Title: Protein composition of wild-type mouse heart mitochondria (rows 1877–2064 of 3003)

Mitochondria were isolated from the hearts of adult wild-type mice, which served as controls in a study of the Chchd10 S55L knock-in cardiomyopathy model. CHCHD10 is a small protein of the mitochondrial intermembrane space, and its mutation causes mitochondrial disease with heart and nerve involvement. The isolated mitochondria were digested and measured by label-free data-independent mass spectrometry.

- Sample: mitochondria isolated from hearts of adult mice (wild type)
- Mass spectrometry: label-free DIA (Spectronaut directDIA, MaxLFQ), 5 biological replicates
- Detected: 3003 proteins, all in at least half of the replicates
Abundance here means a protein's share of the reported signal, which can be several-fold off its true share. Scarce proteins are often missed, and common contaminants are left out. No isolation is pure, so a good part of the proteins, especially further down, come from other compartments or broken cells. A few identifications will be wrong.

{"symbol": "Psmd12", "amount (ppm)": 1.9, "seen in": "5/5"}
{"symbol": "Daam1", "amount (ppm)": 1.9, "seen in": "5/5"}
{"symbol": "Septin7", "amount (ppm)": 1.9, "seen in": "5/5"}
{"symbol": "Carm1", "amount (ppm)": 1.9, "seen in": "5/5"}
{"symbol": "Ap2b1", "amount (ppm)": 1.9, "seen in": "5/5"}
{"symbol": "Pabpc1", "amount (ppm)": 1.9, "seen in": "5/5"}
{"symbol": "Prkacb", "amount (ppm)": 1.9, "seen in": "5/5"}
{"symbol": "Copz1", "amount (ppm)": 1.9, "seen in": "5/5"}
{"symbol": "Clip1", "amount (ppm)": 1.9, "seen in": "5/5"}
{"symbol": "Ergic3", "amount (ppm)": 1.9, "seen in": "4/5"}
{"symbol": "Xirp2", "amount (ppm)": 1.9, "seen in": "5/5"}
{"symbol": "Ptgs1", "amount (ppm)": 1.9, "seen in": "5/5"}
{"symbol": "Efr3a", "amount (ppm)": 1.9, "seen in": "5/5"}
{"symbol": "Enpp4", "amount (ppm)": 1.9, "seen in": "5/5"}
{"symbol": "Lactb2", "amount (ppm)": 1.9, "seen in": "5/5"}
{"symbol": "Ubr4", "amount (ppm)": 1.9, "seen in": "5/5"}
{"symbol": "Gusb", "amount (ppm)": 1.8, "seen in": "5/5"}
{"symbol": "Ckap5", "amount (ppm)": 1.8, "seen in": "5/5"}
{"symbol": "Alkbh1", "amount (ppm)": 1.8, "seen in": "5/5"}
{"symbol": "Ikbip", "amount (ppm)": 1.8, "seen in": "5/5"}
{"symbol": "Fbp2", "amount (ppm)": 1.8, "seen in": "5/5"}
{"symbol": "Vars1", "amount (ppm)": 1.8, "seen in": "5/5"}
{"symbol": "Rab32", "amount (ppm)": 1.8, "seen in": "5/5"}
{"symbol": "Snx6", "amount (ppm)": 1.8, "seen in": "5/5"}
{"symbol": "Anapc4", "amount (ppm)": 1.8, "seen in": "4/5"}
{"symbol": "Cd5l", "amount (ppm)": 1.8, "seen in": "5/5"}
{"symbol": "Fuca1", "amount (ppm)": 1.8, "seen in": "5/5"}
{"symbol": "Ube2v1", "amount (ppm)": 1.8, "seen in": "5/5"}
{"symbol": "Alg5", "amount (ppm)": 1.8, "seen in": "5/5"}
{"symbol": "Ssb", "amount (ppm)": 1.8, "seen in": "5/5"}
{"symbol": "Atpsckmt", "amount (ppm)": 1.8, "seen in": "5/5"}
{"symbol": "Txnrd3", "amount (ppm)": 1.8, "seen in": "5/5"}
{"symbol": "Uso1", "amount (ppm)": 1.8, "seen in": "5/5"}
{"symbol": "Nop58", "amount (ppm)": 1.8, "seen in": "5/5"}
{"symbol": "Galnt2", "amount (ppm)": 1.8, "seen in": "5/5"}
{"symbol": "Eif3g", "amount (ppm)": 1.8, "seen in": "5/5"}
{"symbol": "Sec63", "amount (ppm)": 1.8, "seen in": "5/5"}
{"symbol": "Ephx1", "amount (ppm)": 1.8, "seen in": "5/5"}
{"symbol": "Ppm1a", "amount (ppm)": 1.8, "seen in": "5/5"}
{"symbol": "Ssr4", "amount (ppm)": 1.8, "seen in": "5/5"}
{"symbol": "Mob2", "amount (ppm)": 1.8, "seen in": "5/5"}
{"symbol": "Eif3f", "amount (ppm)": 1.8, "seen in": "5/5"}
{"symbol": "Septin9", "amount (ppm)": 1.8, "seen in": "5/5"}
{"symbol": "Itih3", "amount (ppm)": 1.8, "seen in": "5/5"}
{"symbol": "Apeh", "amount (ppm)": 1.8, "seen in": "5/5"}
{"symbol": "Cap1", "amount (ppm)": 1.8, "seen in": "5/5"}
{"symbol": "Hsph1", "amount (ppm)": 1.8, "seen in": "5/5"}
{"symbol": "Afm", "amount (ppm)": 1.8, "seen in": "5/5"}
{"symbol": "Csrp1", "amount (ppm)": 1.8, "seen in": "5/5"}
{"symbol": "Mtx3", "amount (ppm)": 1.8, "seen in": "5/5"}
{"symbol": "Treml1", "amount (ppm)": 1.8, "seen in": "5/5"}
{"symbol": "Galns", "amount (ppm)": 1.8, "seen in": "5/5"}
{"symbol": "Tnxb", "amount (ppm)": 1.8, "seen in": "5/5"}
{"symbol": "Fam20b", "amount (ppm)": 1.8, "seen in": "5/5"}
{"symbol": "Scn7a", "amount (ppm)": 1.7, "seen in": "5/5"}
{"symbol": "Ppp1r12b", "amount (ppm)": 1.7, "seen in": "5/5"}
{"symbol": "Cyp20a1", "amount (ppm)": 1.7, "seen in": "4/5"}
{"symbol": "Ampd3", "amount (ppm)": 1.7, "seen in": "5/5"}
{"symbol": "Sec23b", "amount (ppm)": 1.7, "seen in": "5/5"}
{"symbol": "Phgdh", "amount (ppm)": 1.7, "seen in": "5/5"}
{"symbol": "Pter", "amount (ppm)": 1.7, "seen in": "5/5"}
{"symbol": "Ltbp4", "amount (ppm)": 1.7, "seen in": "5/5"}
{"symbol": "Arpc5", "amount (ppm)": 1.7, "seen in": "5/5"}
{"symbol": "Tm9sf3", "amount (ppm)": 1.7, "seen in": "5/5"}
{"symbol": "Slc25a23", "amount (ppm)": 1.7, "seen in": "5/5"}
{"symbol": "Dcaf11", "amount (ppm)": 1.7, "seen in": "5/5"}
{"symbol": "Plekho2", "amount (ppm)": 1.7, "seen in": "5/5"}
{"symbol": "Sirt4", "amount (ppm)": 1.7, "seen in": "5/5"}
{"symbol": "Kifc3", "amount (ppm)": 1.7, "seen in": "5/5"}
{"symbol": "Gnaq", "amount (ppm)": 1.7, "seen in": "5/5"}
{"symbol": "Bcl2l13", "amount (ppm)": 1.7, "seen in": "5/5"}
{"symbol": "Czib", "amount (ppm)": 1.7, "seen in": "5/5"}
{"symbol": "Impdh2", "amount (ppm)": 1.7, "seen in": "5/5"}
{"symbol": "Serpine2", "amount (ppm)": 1.7, "seen in": "5/5"}
{"symbol": "Dnajc25", "amount (ppm)": 1.7, "seen in": "5/5"}
{"symbol": "Erap1", "amount (ppm)": 1.7, "seen in": "5/5"}
{"symbol": "Arl6", "amount (ppm)": 1.7, "seen in": "5/5"}
{"symbol": "Map4", "amount (ppm)": 1.7, "seen in": "5/5"}
{"symbol": "Myof", "amount (ppm)": 1.7, "seen in": "5/5"}
{"symbol": "Sdcbp", "amount (ppm)": 1.7, "seen in": "5/5"}
{"symbol": "Kras", "amount (ppm)": 1.6, "seen in": "5/5"}
{"symbol": "Mterf1b/Mterf1a", "amount (ppm)": 1.6, "seen in": "5/5"}
{"symbol": "Rftn1", "amount (ppm)": 1.6, "seen in": "5/5"}
{"symbol": "Rbbp7", "amount (ppm)": 1.6, "seen in": "5/5"}
{"symbol": "Stub1", "amount (ppm)": 1.6, "seen in": "5/5"}
{"symbol": "Atl3", "amount (ppm)": 1.6, "seen in": "5/5"}
{"symbol": "Xpnpep1", "amount (ppm)": 1.6, "seen in": "5/5"}
{"symbol": "Smyd2", "amount (ppm)": 1.6, "seen in": "5/5"}
{"symbol": "Chchd4", "amount (ppm)": 1.6, "seen in": "5/5"}
{"symbol": "Trappc4", "amount (ppm)": 1.6, "seen in": "5/5"}
{"symbol": "Seh1l", "amount (ppm)": 1.6, "seen in": "5/5"}
{"symbol": "Pdcd5", "amount (ppm)": 1.6, "seen in": "5/5"}
{"symbol": "Stk24", "amount (ppm)": 1.6, "seen in": "5/5"}
{"symbol": "Coro1a", "amount (ppm)": 1.6, "seen in": "5/5"}
{"symbol": "Lama5", "amount (ppm)": 1.6, "seen in": "5/5"}
{"symbol": "Mri1", "amount (ppm)": 1.6, "seen in": "4/5"}
{"symbol": "Rabggta", "amount (ppm)": 1.6, "seen in": "5/5"}
{"symbol": "Mtfr1l", "amount (ppm)": 1.6, "seen in": "5/5"}
{"symbol": "Skp1", "amount (ppm)": 1.6, "seen in": "4/5"}
{"symbol": "Abhd6", "amount (ppm)": 1.6, "seen in": "5/5"}
{"symbol": "Slk", "amount (ppm)": 1.6, "seen in": "5/5"}
{"symbol": "Asrgl1", "amount (ppm)": 1.6, "seen in": "5/5"}
{"symbol": "Cend1", "amount (ppm)": 1.6, "seen in": "5/5"}
{"symbol": "Svil", "amount (ppm)": 1.6, "seen in": "5/5"}
{"symbol": "Krt8", "amount (ppm)": 1.6, "seen in": "5/5"}
{"symbol": "Rock2", "amount (ppm)": 1.6, "seen in": "5/5"}
{"symbol": "Erlin2", "amount (ppm)": 1.6, "seen in": "5/5"}
{"symbol": "Stab1", "amount (ppm)": 1.6, "seen in": "5/5"}
{"symbol": "Dab2", "amount (ppm)": 1.6, "seen in": "5/5"}
{"symbol": "Pir", "amount (ppm)": 1.6, "seen in": "5/5"}
{"symbol": "Eif3l", "amount (ppm)": 1.6, "seen in": "5/5"}
{"symbol": "Dnaja1", "amount (ppm)": 1.6, "seen in": "5/5"}
{"symbol": "Pld4", "amount (ppm)": 1.6, "seen in": "5/5"}
{"symbol": "Ap3d1", "amount (ppm)": 1.6, "seen in": "4/5"}
{"symbol": "Vps18", "amount (ppm)": 1.6, "seen in": "5/5"}
{"symbol": "Lipe", "amount (ppm)": 1.6, "seen in": "5/5"}
{"symbol": "Itga5", "amount (ppm)": 1.5, "seen in": "5/5"}
{"symbol": "Mief2", "amount (ppm)": 1.5, "seen in": "5/5"}
{"symbol": "Chpt1", "amount (ppm)": 1.5, "seen in": "5/5"}
{"symbol": "Adck2", "amount (ppm)": 1.5, "seen in": "5/5"}
{"symbol": "Mthfd1l", "amount (ppm)": 1.5, "seen in": "5/5"}
{"symbol": "Snx5", "amount (ppm)": 1.5, "seen in": "5/5"}
{"symbol": "Cul2", "amount (ppm)": 1.5, "seen in": "5/5"}
{"symbol": "Lrpap1", "amount (ppm)": 1.5, "seen in": "5/5"}
{"symbol": "Pdcd10", "amount (ppm)": 1.5, "seen in": "5/5"}
{"symbol": "Pik3r1", "amount (ppm)": 1.5, "seen in": "5/5"}
{"symbol": "Mlf2", "amount (ppm)": 1.5, "seen in": "5/5"}
{"symbol": "Csde1", "amount (ppm)": 1.5, "seen in": "5/5"}
{"symbol": "Plaa", "amount (ppm)": 1.5, "seen in": "5/5"}
{"symbol": "Kctd12", "amount (ppm)": 1.5, "seen in": "5/5"}
{"symbol": "Cacnb2", "amount (ppm)": 1.5, "seen in": "5/5"}
{"symbol": "Galk1", "amount (ppm)": 1.5, "seen in": "5/5"}
{"symbol": "Cbr3", "amount (ppm)": 1.5, "seen in": "5/5"}
{"symbol": "Cse1l", "amount (ppm)": 1.5, "seen in": "5/5"}
{"symbol": "Plod3", "amount (ppm)": 1.5, "seen in": "5/5"}
{"symbol": "Stau2", "amount (ppm)": 1.5, "seen in": "5/5"}
{"symbol": "Rnaset2a/Rnaset2b", "amount (ppm)": 1.5, "seen in": "5/5"}
{"symbol": "Lrrc1", "amount (ppm)": 1.5, "seen in": "5/5"}
{"symbol": "Parp1", "amount (ppm)": 1.5, "seen in": "5/5"}
{"symbol": "Nagk", "amount (ppm)": 1.5, "seen in": "4/5"}
{"symbol": "Cmbl", "amount (ppm)": 1.5, "seen in": "5/5"}
{"symbol": "Dhrs7", "amount (ppm)": 1.5, "seen in": "5/5"}
{"symbol": "Tpm3-rs7", "amount (ppm)": 1.5, "seen in": "5/5"}
{"symbol": "Sgta", "amount (ppm)": 1.5, "seen in": "5/5"}
{"symbol": "Mpdu1", "amount (ppm)": 1.5, "seen in": "5/5"}
{"symbol": "Galnt1", "amount (ppm)": 1.5, "seen in": "5/5"}
{"symbol": "Eif4a3", "amount (ppm)": 1.5, "seen in": "5/5"}
{"symbol": "Nrap", "amount (ppm)": 1.5, "seen in": "5/5"}
{"symbol": "Myl1", "amount (ppm)": 1.5, "seen in": "5/5"}
{"symbol": "Stard3nl", "amount (ppm)": 1.5, "seen in": "4/5"}
{"symbol": "Mpc1", "amount (ppm)": 1.5, "seen in": "5/5"}
{"symbol": "Serpinb1a", "amount (ppm)": 1.5, "seen in": "5/5"}
{"symbol": "Nars1", "amount (ppm)": 1.5, "seen in": "5/5"}
{"symbol": "Ptgfrn", "amount (ppm)": 1.5, "seen in": "5/5"}
{"symbol": "Eif5b", "amount (ppm)": 1.5, "seen in": "5/5"}
{"symbol": "Cdipt", "amount (ppm)": 1.5, "seen in": "5/5"}
{"symbol": "Thop1", "amount (ppm)": 1.5, "seen in": "5/5"}
{"symbol": "Abhd3", "amount (ppm)": 1.5, "seen in": "5/5"}
{"symbol": "Paics", "amount (ppm)": 1.5, "seen in": "5/5"}
{"symbol": "Q9CWB7", "amount (ppm)": 1.5, "seen in": "5/5"}
{"symbol": "Ubqln2", "amount (ppm)": 1.5, "seen in": "5/5"}
{"symbol": "Chil3", "amount (ppm)": 1.5, "seen in": "5/5"}
{"symbol": "Fbl", "amount (ppm)": 1.5, "seen in": "5/5"}
{"symbol": "Xpo7", "amount (ppm)": 1.5, "seen in": "5/5"}
{"symbol": "Usp10", "amount (ppm)": 1.5, "seen in": "5/5"}
{"symbol": "Slco2b1", "amount (ppm)": 1.4, "seen in": "5/5"}
{"symbol": "Rab8a", "amount (ppm)": 1.4, "seen in": "5/5"}
{"symbol": "Rpl8", "amount (ppm)": 1.4, "seen in": "5/5"}
{"symbol": "Pofut1", "amount (ppm)": 1.4, "seen in": "5/5"}
{"symbol": "Dnajb2", "amount (ppm)": 1.4, "seen in": "5/5"}
{"symbol": "Mia2", "amount (ppm)": 1.4, "seen in": "5/5"}
{"symbol": "Tpm4", "amount (ppm)": 1.4, "seen in": "5/5"}
{"symbol": "Epb41l2", "amount (ppm)": 1.4, "seen in": "5/5"}
{"symbol": "Pelo", "amount (ppm)": 1.4, "seen in": "5/5"}
{"symbol": "Egln1", "amount (ppm)": 1.4, "seen in": "5/5"}
{"symbol": "Dhx15", "amount (ppm)": 1.4, "seen in": "5/5"}
{"symbol": "Clasp2", "amount (ppm)": 1.4, "seen in": "5/5"}
{"symbol": "Cpne1", "amount (ppm)": 1.4, "seen in": "4/5"}
{"symbol": "F830016B08Rik", "amount (ppm)": 1.4, "seen in": "5/5"}
{"symbol": "Ruvbl1", "amount (ppm)": 1.4, "seen in": "5/5"}
{"symbol": "Matr3", "amount (ppm)": 1.4, "seen in": "4/5"}
{"symbol": "Pon2", "amount (ppm)": 1.4, "seen in": "5/5"}
{"symbol": "Slc4a4", "amount (ppm)": 1.4, "seen in": "4/5"}
{"symbol": "Synpo2", "amount (ppm)": 1.4, "seen in": "5/5"}
{"symbol": "Fam177a1", "amount (ppm)": 1.4, "seen in": "4/5"}
{"symbol": "Clptm1", "amount (ppm)": 1.4, "seen in": "5/5"}
{"symbol": "Puf60", "amount (ppm)": 1.4, "seen in": "4/5"}
{"symbol": "Myo9b", "amount (ppm)": 1.4, "seen in": "5/5"}